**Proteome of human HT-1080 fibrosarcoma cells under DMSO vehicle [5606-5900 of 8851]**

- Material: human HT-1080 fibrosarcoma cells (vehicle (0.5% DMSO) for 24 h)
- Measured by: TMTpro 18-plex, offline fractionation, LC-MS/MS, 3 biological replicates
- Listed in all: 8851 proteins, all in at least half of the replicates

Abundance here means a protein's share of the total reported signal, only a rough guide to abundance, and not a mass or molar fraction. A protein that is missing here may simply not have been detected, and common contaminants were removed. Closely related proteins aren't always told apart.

Rank	Gene	Protein name	Share (ppm)
5606	CAAP1	Caspase activity and apoptosis inhibitor 1	8.8
5607	ASH1L	Isoform of Q9NR48, ASH1 like histone lysine methyltransferase	8.8
5608	SHROOM3	Protein Shroom3	8.8
5609	ESM1	Endothelial cell-specific molecule 1	8.8
5610	HSPA2	Heat shock-related 70 kDa protein 2	8.8
5611	ZHX3	Zinc fingers and homeoboxes protein 3	8.8
5612	PHC3	Polyhomeotic-like protein 3	8.8
5613	ADISSP	Adipose-secreted signaling protein	8.8
5614	PWWP2A	PWWP domain-containing protein 2A	8.8
5615	SCAP	Sterol regulatory element-binding protein cleavage-activating protein	8.8
5616	KLF16	Krueppel-like factor 16	8.8
5617	PUS7L	Pseudouridylate synthase PUS7L	8.7
5618	CACUL1	CDK2-associated and cullin domain-containing protein 1	8.7
5619	ANTKMT	Adenine nucleotide translocase lysine N-methyltransferase	8.7
5620	PCDH1	Protocadherin-1	8.7
5621	KCTD5	BTB/POZ domain-containing protein KCTD5	8.7
5622	EVA1A	Protein eva-1 homolog A	8.7
5623	TAF12	Isoform of Q16514, Transcription initiation factor TFIID subunit 12	8.7
5624	POT1	Protection of telomeres protein 1	8.7
5625	DGKE	Diacylglycerol kinase epsilon	8.7
5626	ATF7	Cyclic AMP-dependent transcription factor ATF-7	8.7
5627	SLC2A13	Proton myo-inositol cotransporter	8.7
5628	NUSAP1	Nucleolar and spindle-associated protein 1	8.7
5629	RBBP9	Serine hydrolase RBBP9	8.7
5630	PIR	Pirin	8.6
5631	DPYD	Dihydropyrimidine dehydrogenase [NADP(+)]	8.6
5632	RBL2	Retinoblastoma-like protein 2	8.6
5633	BLTP2	Bridge-like lipid transfer protein family member 2	8.6
5634	HSPA1L	Heat shock 70 kDa protein 1-like	8.6
5635	IFT80	Intraflagellar transport protein 80 homolog	8.6
5636	PDE2A	cGMP-dependent 3',5'-cyclic phosphodiesterase	8.6
5637	EXO1	Exonuclease 1	8.6
5638	NAXD	Isoform of Q8IW45, ATP-dependent (S)-NAD(P)H-hydrate dehydratase	8.6
5639	UQCR10	Cytochrome b-c1 complex subunit 9	8.6
5640	COA4	Cytochrome c oxidase assembly factor 4 homolog, mitochondrial	8.6
5641	CGAS	Cyclic GMP-AMP synthase	8.6
5642	MMP2	72 kDa type IV collagenase	8.6
5643	KCTD9	BTB/POZ domain-containing protein KCTD9	8.6
5644	SNX13	Sorting nexin-13	8.6
5645	SPA17	Sperm surface protein Sp17	8.5
5646	ARPIN	Arpin	8.5
5647	IQCB1	IQ calmodulin-binding motif-containing protein 1	8.5
5648	BLOC1S4	Biogenesis of lysosome-related organelles complex 1 subunit 4	8.5
5649	OPHN1	Oligophrenin-1	8.5
5650	FAM171A1	Protein FAM171A1	8.5
5651	RAB6B	Ras-related protein Rab-6B	8.5
5652	MICOS13	MICOS complex subunit MIC13	8.5
5653	VAMP4	Vesicle-associated membrane protein 4	8.5
5654	MTF2	Metal-response element-binding transcription factor 2	8.5
5655	TTC3	Isoform of P53804, RING-type E3 ubiquitin transferase	8.5
5656	SPICE1	Spindle and centriole-associated protein 1	8.5
5657	ZBTB40	Zinc finger and BTB domain-containing protein 40	8.5
5658	NLRP1	Isoform of Q9C000, NLR family pyrin domain containing 1	8.5
5659	TUFT1	Tuftelin	8.5
5660	REST	RE1-silencing transcription factor	8.5
5661	ERBB2	Receptor tyrosine-protein kinase erbB-2	8.5
5662	SUDS3	Sin3 histone deacetylase corepressor complex component SDS3	8.5
5663	MYORG	Myogenesis-regulating glycosidase	8.5
5664	NAA30	N-alpha-acetyltransferase 30	8.5
5665	COQ5	2-methoxy-6-polyprenyl-1,4-benzoquinol methylase, mitochondrial	8.4
5666	PRKD2	Serine/threonine-protein kinase D2	8.4
5667	SHKBP1	SH3KBP1-binding protein 1	8.4
5668	ALG12	Dol-P-Man:Man(7)GlcNAc(2)-PP-Dol alpha-1,6-mannosyltransferase	8.4
5669	NPHP3	Nephrocystin-3	8.4
5670	CSPP1	Isoform of Q1MSJ5, Centrosome and spindle pole associated protein 1	8.4
5671	UNC13B	Isoform of O14795, Unc-13 homolog B	8.4
5672	UBXN8	Isoform of O00124, UBX domain protein 8	8.4
5673	NEK1	Serine/threonine-protein kinase Nek1	8.4
5674	PHKA1	Phosphorylase b kinase regulatory subunit alpha, skeletal muscle isoform	8.4
5675	OXR1	Oxidation resistance protein 1	8.4
5676	AGO1	Isoform of Q9UL18, Argonaute RISC component 1	8.4
5677	SUPT20H	Transcription factor SPT20 homolog	8.3
5678	PISD	Phosphatidylserine decarboxylase proenzyme, mitochondrial	8.3
5679	UNC119B	Protein unc-119 homolog B	8.3
5680	FRMD8	FERM domain-containing protein 8	8.3
5681	RGL2	Ral guanine nucleotide dissociation stimulator-like 2	8.3
5682	PRDM10	PR domain zinc finger protein 10	8.3
5683	TNFRSF12A	Tumor necrosis factor receptor superfamily member 12A	8.3
5684	CEP20	Centrosomal protein 20	8.3
5685	PASD1	Circadian clock protein PASD1	8.3
5686	KIF18A	Kinesin-like protein KIF18A	8.3
5687	CCDC14	Coiled-coil domain-containing protein 14	8.3
5688	CLK1	Dual specificity protein kinase CLK1	8.3
5689	CERS5	Ceramide synthase 5	8.3
5690	F3	Tissue factor	8.3
5691	SLC7A6	Y+L amino acid transporter 2	8.3
5692	NFAT5	Isoform of O94916, Nuclear factor of activated T cells 5	8.3
5693	COQ8B	Atypical kinase COQ8B, mitochondrial	8.3
5694	ZNF654	Zinc finger protein 654	8.3
5695	PMF1-BGLAP	PMF1-BGLAP readthrough, HCG2044777	8.3
5696	ZCCHC17	Isoform of Q9NP64, Zinc finger CCHC-type containing 17	8.3
5697	DNAJC14	DnaJ homolog subfamily C member 14	8.2
5698	SSBP3	Single-stranded DNA-binding protein 3	8.2
5699	SUPT7L	STAGA complex 65 subunit gamma	8.2
5700	HAUS7	HAUS augmin-like complex subunit 7	8.2
5701	CCDC82	Coiled-coil domain-containing protein 82	8.2
5702	ARSA	Isoform of P15289, Arylsulfatase A	8.2
5703	TTN	Titin	8.2
5704	MKKS	Alternative protein MKKS	8.2
5705	CNOT8	CCR4-NOT transcription complex subunit 8	8.2
5706	RNF126	E3 ubiquitin-protein ligase RNF126	8.2
5707	SMG5	Nonsense-mediated mRNA decay factor SMG5	8.2
5708	PDZD11	PDZ domain-containing protein 11	8.1
5709	BRIP1	Fanconi anemia group J protein	8.1
5710	SAP30	Histone deacetylase complex subunit SAP30	8.1
5711	PCLAF	PCNA-associated factor	8.1
5712	POLB	DNA polymerase beta	8.1
5713	MRTFB	Myocardin-related transcription factor B	8.1
5714	KIF13A	Isoform of Q9H1H9, Kinesin family member 13A	8.1
5715	ENPP4	Bis(5'-adenosyl)-triphosphatase ENPP4	8.1
5716	HIVEP2	Transcription factor HIVEP2	8.1
5717	WDFY2	WD repeat and FYVE domain-containing protein 2	8.1
5718	AMBRA1	Activating molecule in BECN1-regulated autophagy protein 1	8.1
5719	BLOC1S2	Biogenesis of lysosome-related organelles complex 1 subunit 2	8.1
5720	PTGR2	Prostaglandin reductase 2	8.1
5721	SMIM7	Isoform of Q9BQ49, Small integral membrane protein 7	8.1
5722	MAP2K7	Dual specificity mitogen-activated protein kinase kinase 7	8.1
5723	PPP1R14B	Protein phosphatase 1 regulatory subunit 14B	8.1
5724	TTC31	Tetratricopeptide repeat protein 31	8.1
5725	XYLT2	Xylosyltransferase 2	8.1
5726	CNST	Consortin	8.1
5727	MMADHC	Isoform of Q9H3L0, Metabolism of cobalamin associated D	8.1
5728	GPALPP1	GPALPP motifs-containing protein 1	8.1
5729	TICAM1	TIR domain-containing adapter molecule 1	8
5730	USP40	Isoform of Q9NVE5, Ubiquitin specific peptidase 40	8
5731	CAMKK1	Isoform of Q8N5S9, Calcium/calmodulin dependent protein kinase kinase 1	8
5732	ZDHHC21	Palmitoyltransferase ZDHHC21	8
5733	ITGB2	Isoform of P05107, Integrin beta	8
5734	A0A6Q8PHG4	readthrough, RING-type E3 ubiquitin transferase	8
5735	PIGO	GPI ethanolamine phosphate transferase 3, catalytic subunit	8
5736	CRY1	Cryptochrome-1	8
5737	ZNF644	Zinc finger protein 644	8
5738	HOMER1	Homer protein homolog 1	8
5739	ARL8A	ADP-ribosylation factor-like protein 8A	7.9
5740	COA1	Cytochrome c oxidase assembly factor 1 homolog	7.9
5741	PKP3	Plakophilin-3	7.9
5742	MRPL35	Large ribosomal subunit protein bL35m	7.9
5743	CPQ	Carboxypeptidase Q	7.9
5744	USP20	Ubiquitin carboxyl-terminal hydrolase 20	7.9
5745	SMIM20	Small integral membrane protein 20	7.9
5746	THBS3	Thrombospondin-3	7.9
5747	CNNM3	Metal transporter CNNM3	7.9
5748	JADE1	Protein Jade-1	7.9
5749	CREBRF	CREB3 regulatory factor	7.9
5750	DHTKD1	2-oxoadipate dehydrogenase complex component E1	7.9
5751	SNAPC3	snRNA-activating protein complex subunit 3	7.9
5752	MCOLN1	Mucolipin-1	7.9
5753	BTBD1	BTB/POZ domain-containing protein 1	7.9
5754	FBXL12	F-box/LRR-repeat protein 12	7.8
5755	BRPF3	Bromodomain and PHD finger-containing protein 3	7.8
5756	HSP90AA4P	Putative heat shock protein HSP 90-alpha A4	7.8
5757	H3-3A	Histone H3.3	7.8
5758	ATPAF2	ATP synthase mitochondrial F1 complex assembly factor 2	7.8
5759	NAA20	N-alpha-acetyltransferase 20	7.8
5760	IRAK4	Interleukin-1 receptor-associated kinase 4	7.8
5761	PPP1R13B	Apoptosis-stimulating of p53 protein 1	7.8
5762	MT1X	Metallothionein-1X	7.8
5763	SMCR8	Guanine nucleotide exchange protein SMCR8	7.8
5764	ISG20	Interferon-stimulated gene 20 kDa protein	7.8
5765	PARS2	Probable proline--tRNA ligase, mitochondrial	7.8
5766	NIPA2	Magnesium transporter NIPA2	7.8
5767	HSCB	Iron-sulfur cluster co-chaperone protein HscB	7.8
5768	ANKIB1	Ankyrin repeat and IBR domain-containing protein 1	7.8
5769	RAD17	Isoform of O75943, Cell cycle checkpoint protein RAD17	7.8
5770	RNF5	E3 ubiquitin-protein ligase RNF5	7.8
5771	SCAMP4	Secretory carrier-associated membrane protein 4	7.8
5772	ELFN2	Protein phosphatase 1 regulatory subunit 29	7.8
5773	MEGF8	Multiple epidermal growth factor-like domains protein 8	7.8
5774	HCFC2	Host cell factor 2	7.8
5775	ZSWIM8	Zinc finger SWIM domain-containing protein 8	7.8
5776	TSEN34	Isoform of Q9BSV6, tRNA-splicing endonuclease subunit Sen34	7.8
5777	TRAPPC14	Trafficking protein particle complex subunit 14	7.8
5778	ANKH	Mineralization regulator ANKH	7.8
5779	PNPO	Pyridoxine-5'-phosphate oxidase	7.7
5780	L3MBTL3	Lethal(3)malignant brain tumor-like protein 3	7.7
5781	ZNF593	Zinc finger protein 593	7.7
5782	TMEM192	Transmembrane protein 192	7.7
5783	LZTS2	Leucine zipper putative tumor suppressor 2	7.7
5784	ARID4A	AT-rich interactive domain-containing protein 4A	7.7
5785	ST7	Isoform of Q9NRC1, Suppression of tumorigenicity 7	7.7
5786	PFDN4	Prefoldin subunit 4	7.7
5787	DIP2C	Isoform of Q9Y2E4, Disco interacting protein 2 homolog C	7.7
5788	RPUSD4	Pseudouridylate synthase RPUSD4, mitochondrial	7.7
5789	C18orf21	UPF0711 protein C18orf21	7.7
5790	MIS12	Protein MIS12 homolog	7.7
5791	GTPBP3	5-taurinomethyluridine-[tRNA] synthase subunit GTPB3, mitochondrial	7.7
5792	POGK	Pogo transposable element with KRAB domain	7.7
5793	ALDH3B1	Aldehyde dehydrogenase family 3 member B1	7.7
5794	RHOBTB3	Rho-related BTB domain-containing protein 3	7.7
5795	NCOA4	Nuclear receptor coactivator 4	7.6
5796	SMG7	Isoform of Q92540, Nonsense-mediated mRNA decay factor	7.6
5797	KDM1B	Lysine-specific histone demethylase 2	7.6
5798	ACBD6	Acyl-CoA-binding domain-containing protein 6	7.6
5799	PCDHGB4	Protocadherin gamma-B4	7.6
5800	ATG2A	Autophagy-related protein 2 homolog A	7.6
5801	PNPLA8	Calcium-independent phospholipase A2-gamma	7.6
5802	SLC30A5	Proton-coupled zinc antiporter SLC30A5	7.6
5803	AGGF1	Angiogenic factor with G patch and FHA domains 1	7.6
5804	TAX1BP3	Tax1-binding protein 3	7.6
5805	CASP1	Caspase-1	7.6
5806	BMAL1	Isoform of O00327, Basic helix-loop-helix ARNT like 1	7.6
5807	SLC30A6	Zinc transporter 6	7.6
5808	ANKRD40	Ankyrin repeat domain-containing protein 40	7.6
5809	GGPS1	Geranylgeranyl pyrophosphate synthase	7.6
5810	BBC3	Bcl-2-binding component 3, isoforms 1/2	7.6
5811	PRMT9	Protein arginine N-methyltransferase 9	7.6
5812	SIK2	Serine/threonine-protein kinase SIK2	7.6
5813	PTAR1	Protein prenyltransferase alpha subunit repeat-containing protein 1	7.6
5814	AP5Z1	AP-5 complex subunit zeta-1	7.6
5815	CCDC88C	Protein Daple	7.6
5816	RIOK3	Serine/threonine-protein kinase RIO3	7.6
5817	SPNS1	Protein spinster homolog 1	7.5
5818	ARV1	Isoform of Q9H2C2, Protein ARV	7.5
5819	CSF1	Macrophage colony-stimulating factor 1	7.5
5820	ELP5	Elongator complex protein 5	7.5
5821	RNF170	E3 ubiquitin-protein ligase RNF170	7.5
5822	STK38L	Serine/threonine-protein kinase 38-like	7.5
5823	CERCAM	Inactive glycosyltransferase 25 family member 3	7.5
5824	EME1	Structure-specific endonuclease subunit EME1	7.5
5825	TADA2A	Isoform of O75478, Transcriptional adapter	7.5
5826	TYW1	S-adenosyl-L-methionine-dependent tRNA 4-demethylwyosine synthase TYW1	7.5
5827	DDX60	Probable ATP-dependent RNA helicase DDX60	7.5
5828	TMCO3	Transmembrane and coiled-coil domain-containing protein 3	7.5
5829	NOCT	Nocturnin	7.5
5830	TMEM65	Transmembrane protein 65	7.5
5831	BMPR2	Bone morphogenetic protein receptor type-2	7.5
5832	PLK2	Serine/threonine-protein kinase PLK2	7.5
5833	ATF2	Isoform of P15336, Cyclic AMP-dependent transcription factor ATF-2	7.5
5834	HBEGF	Proheparin-binding EGF-like growth factor	7.4
5835	PCBD2	Pterin-4-alpha-carbinolamine dehydratase 2	7.4
5836	RGS3	Regulator of G-protein signaling 3	7.4
5837	STXBP5	Syntaxin-binding protein 5	7.4
5838	NUS1	Dehydrodolichyl diphosphate synthase complex subunit NUS1	7.4
5839	COX19	Cytochrome c oxidase assembly protein COX19	7.4
5840	NHS	Actin remodeling regulator NHS	7.4
5841	TAF5L	TAF5-like RNA polymerase II p300/CBP-associated factor-associated factor 65 kDa subunit 5L	7.4
5842	CCDC18	Isoform of Q5T9S5, Coiled-coil domain containing 18	7.4
5843	EFCAB14	Isoform of O75071, EF-hand calcium binding domain 14	7.4
5844	KIAA1191	Putative monooxygenase p33MONOX	7.4
5845	SNX30	Sorting nexin-30	7.4
5846	CMC4	Cx9C motif-containing protein 4	7.4
5847	SLC12A7	Isoform of Q9Y666, Solute carrier family 12 member 7	7.4
5848	KAT14	Cysteine-rich protein 2-binding protein	7.4
5849	SFMBT1	Scm-like with four MBT domains protein 1	7.4
5850	HIVEP1	Zinc finger protein 40	7.3
5851	SVIP	Small VCP/p97-interacting protein	7.3
5852	PTCD2	Pentatricopeptide repeat-containing protein 2, mitochondrial	7.3
5853	INIP	SOSS complex subunit C	7.3
5854	TRAF3IP1	TRAF3-interacting protein 1	7.3
5855	AUTS2	Autism susceptibility gene 2 protein	7.3
5856	DBT	Lipoamide acyltransferase component of branched-chain alpha-keto acid dehydrogenase complex, mitochondrial	7.3
5857	LY75	Lymphocyte antigen 75	7.3
5858	WWP1	NEDD4-like E3 ubiquitin-protein ligase WWP1	7.3
5859	SLC25A33	Solute carrier family 25 member 33	7.3
5860	ASB1	Ankyrin repeat and SOCS box protein 1	7.3
5861	DEF8	Differentially expressed in FDCP 8 homolog	7.3
5862	NR2C2AP	Nuclear receptor 2C2-associated protein	7.3
5863	ZNHIT3	Zinc finger HIT domain-containing protein 3	7.3
5864	GBA2	Non-lysosomal glucosylceramidase	7.3
5865	RAD54B	DNA repair and recombination protein RAD54B	7.3
5866	ABCA1	Isoform of O95477, ATP binding cassette subfamily A member 1	7.3
5867	ZFYVE19	Abscission/NoCut checkpoint regulator	7.3
5868	ANKRD27	Ankyrin repeat domain-containing protein 27	7.2
5869	TRUB2	Pseudouridylate synthase TRUB2, mitochondrial	7.2
5870	ADAT3	Probable inactive tRNA-specific adenosine deaminase-like protein 3	7.2
5871	NRF1	Nuclear respiratory factor 1	7.2
5872	MAST4	Microtubule-associated serine/threonine-protein kinase 4	7.2
5873	SNX15	Sorting nexin-15	7.2
5874	STARD7	StAR-related lipid transfer protein 7, mitochondrial	7.2
5875	SREK1IP1	Protein SREK1IP1	7.2
5876	DCP1B	mRNA-decapping enzyme 1B	7.2
5877	ITPKB	Inositol-trisphosphate 3-kinase B	7.2
5878	FZD2	Frizzled-2	7.2
5879	TAF2	Isoform of Q6P1X5, Transcription initiation factor TFIID subunit 2	7.2
5880	CEP120	Centrosomal protein of 120 kDa	7.2
5881	SPRED1	Sprouty-related, EVH1 domain-containing protein 1	7.2
5882	LCLAT1	Lysocardiolipin acyltransferase 1	7.2
5883	FEM1C	Protein fem-1 homolog C	7.2
5884	TRIML2	Probable E3 ubiquitin-protein ligase TRIML2	7.2
5885	FOXC2	Forkhead box protein C2	7.2
5886	ARHGEF6	Rho guanine nucleotide exchange factor 6	7.2
5887	CYP2S1	Cytochrome P450 2S1	7.2
5888	NUDT6	Nucleoside diphosphate-linked moiety X motif 6	7.1
5889	TPRG1L	Tumor protein p63-regulated gene 1-like protein	7.1
5890	ADNP2	Activity-dependent neuroprotector homeobox protein 2	7.1
5891	UCK1	Uridine-cytidine kinase 1	7.1
5892	IFRD2	Interferon-related developmental regulator 2	7.1
5893	GPAM	Glycerol-3-phosphate acyltransferase 1, mitochondrial	7.1
5894	IFT81	Intraflagellar transport protein 81 homolog	7.1
5895	CUL9	Cullin-9	7.1
5896	SPINDOC	Spindlin interactor and repressor of chromatin-binding protein	7.1
5897	TRADD	Tumor necrosis factor receptor type 1-associated DEATH domain protein	7.1
5898	CCHCR1	Coiled-coil alpha-helical rod protein 1	7.1
5899	PIK3CD	Isoform of O00329, phosphatidylinositol-4,5-bisphosphate 3-kinase	7.1
5900	IFFO2	Intermediate filament family orphan 2	7.1